Title: Trypanosoma cruzi C4B63_8g505 (ER membrane protein complex subunit 7 beta-sandwich domain-containing protein) [A0A2V2VU91]

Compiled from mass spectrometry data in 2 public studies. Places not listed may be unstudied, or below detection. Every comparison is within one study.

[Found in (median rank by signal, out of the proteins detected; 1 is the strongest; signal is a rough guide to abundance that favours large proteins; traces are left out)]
- cultured cells (Trypanosoma cruzi with Rattus norvegicus)	#1400 of 3100 (1 study)
- cultured cells	#1700 of 3200 (1 study)
- trypomastigotes	#1500 of 2300 (1 study)

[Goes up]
- Trypanosoma cruzi Sylvio X10 cell culture-derived trypomastigotes from infected H9-C2 cardiomyocyte cultures vs Trypanosoma cruzi Sylvio X10 epimastigotes from axenic culture | cell-derived trypomastigotes vs epimastigotes | 1.8-fold (n=4)